# scc-2 – Nipped-B-like protein scc-2 in Caenorhabditis elegans

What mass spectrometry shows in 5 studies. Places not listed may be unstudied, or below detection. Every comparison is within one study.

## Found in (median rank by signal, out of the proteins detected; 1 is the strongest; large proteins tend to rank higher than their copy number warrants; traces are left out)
* young adult [no. 2100 of 5200 (2 studies, 1100 to 3000)]
* gonad [no. 1800 of 2700 (1 study)]
* whole animal [no. 3000 of 5500 (2 studies, 2700 to 3200)]

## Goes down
* 1-day-old adult Caenorhabditis elegans wild-type worms | cisplatin (300 ug/ml, 6 h) vs untreated | 1.4x (n=4)

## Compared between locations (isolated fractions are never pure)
* Caenorhabditis elegans | gonad vs intestine, tissue pooled from five worms | quantified only in gonad, 5 worms (n=4)